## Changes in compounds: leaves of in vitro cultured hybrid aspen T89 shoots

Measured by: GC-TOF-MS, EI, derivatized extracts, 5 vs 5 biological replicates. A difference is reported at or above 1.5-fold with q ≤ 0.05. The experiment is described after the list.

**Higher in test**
metabolite,fold,same direction in,q
Cellotriose,76×,5/5,0.003
Catechin,16×,5/5,0.0005
Raffinose,15×,5/5,0.01
Tryptophan,14×,5/5,0.004
Heptacosane,11×,5/5,0.008
Galactinol,9.5×,5/5,0.004
Trehalose,3.8×,5/5,0.02
1-Aminocyclopropanecarboxylic acid,3.3×,5/5,0.04
Dihydrouracil,2.8×,5/5,0.0005
4-Aminobutyric acid,2.8×,5/5,0.04
Glucose 6-phosphate,2×,5/5,0.04
Arabinose,1.7×,5/5,0.03
Sucrose,1.6×,5/5,0.04
2-Oxoglutaric acid,1.5×,5/5,0.02

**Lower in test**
molecule,fold,same direction in,q
Tyrosine,2.4×,5/5,0.01
beta-Sitosterol,1.8×,5/5,0.02
Glucuronic acid,1.5×,5/5,0.01

The two groups: 2.0% PEG6000 vs no PEG6000 in AtGolS2 line 14. A second independent hybrid aspen T89 line overexpressing Arabidopsis galactinol synthase 2 (AtGolS2) was grown in vitro for one week with or without 2% polyethylene glycol 6000 in the medium. Galactinol synthase makes galactinol, the galactose donor for raffinose and related oligosaccharides, which plants accumulate as protective solutes under drought. Leaf extracts were analysed by GC-MS after derivatization.

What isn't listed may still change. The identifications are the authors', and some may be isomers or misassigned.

Raffinose and galactinol rise under PEG, together with trehalose, GABA and tryptophan. Tyrosine falls.